**IL34 (Interleukin-34) in Homo sapiens**

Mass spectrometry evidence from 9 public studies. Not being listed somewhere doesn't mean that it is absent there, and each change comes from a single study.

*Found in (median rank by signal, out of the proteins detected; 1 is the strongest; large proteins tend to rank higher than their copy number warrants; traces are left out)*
- microglia; #1500 of 7200 (1 study)
- carotid artery; #1000 of 2200 (1 study)
- carotid atherosclerotic plaque; #1500 of 4400 (1 study)
- thoracic aorta; #2300 of 6800 (1 study)
- tear fluid; #1300 of 2100 (2 studies, 1200 to 1500)
- organotypic epidermis; #3800 of 6700 (1 study)

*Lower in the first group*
- 1000 nM PTN vs untreated, in human iPSC-derived microglia-like cells: 1.8x (n=4)

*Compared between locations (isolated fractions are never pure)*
- anion exchange late peak vs protein extract, in guanidine-HCl extracts of thoracic aortic aneurysm tissue from patients: 5.2x higher (n=4)